== Escherichia coli nhaR, Transcriptional activator protein NhaR [P0A9G2] ==

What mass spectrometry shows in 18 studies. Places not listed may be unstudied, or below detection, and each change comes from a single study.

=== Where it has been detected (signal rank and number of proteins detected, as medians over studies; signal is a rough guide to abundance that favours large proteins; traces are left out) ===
biofilm — no. 1200 of 2500 (1 study)
cultured cells — no. 1500 of 2500 (9 studies, middle half 1400 to 1600)
cultured cells (Escherichia coli with Escherichia virus T7) — no. 1900 of 2700 (1 study)

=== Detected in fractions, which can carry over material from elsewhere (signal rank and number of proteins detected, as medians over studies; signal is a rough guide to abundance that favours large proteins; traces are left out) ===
cultured cells, soluble high molecular weight fraction — no. 380 of 1800 (1 study)

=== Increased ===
Escherichia coli W3110 Δrha cells carrying a rhamnose-inducible expression vector, grown in LB; periplasmic hGH production (Hbp signal peptide) vs empty vector: quantified only in Hbp-hGH (n=3)
Escherichia coli K-12 DH5α cells grown in M9LB medium; early stationary phase vs exponential phase: 1.4x (n=3)
soluble fraction of E. coli delta metC cells grown in minimal medium to stationary phase; Resc4 expression vs natural metC expression: 2.7x (n=3)

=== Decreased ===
Escherichia coli K-12 MG1655 cells grown in MOPS glucose minimal medium; aerobic vs anaerobic growth, wild type: 1.8x (n=3)
Escherichia coli K-12 MG1655 cells grown in Gutnick minimal medium and nitrogen-starved for 24 h; hfq deletion vs wild type: 2x (n=3)
engineered formatotrophic Escherichia coli K4 strains; evolved K4Me2 vs K4e parental strain: quantified only in K4e parent (n=3)